ANK_REP_REGION domain-containing protein (ANKRD46) in Gallus gallus

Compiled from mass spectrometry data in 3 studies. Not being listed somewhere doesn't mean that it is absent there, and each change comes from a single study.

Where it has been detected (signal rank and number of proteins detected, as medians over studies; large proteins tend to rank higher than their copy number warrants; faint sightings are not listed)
  brain: #3300 of 6300 (1 study)
  chondrogenic micromass culture: #3700 of 5900 (1 study)
  midbrain: #3900 of 5800 (1 study)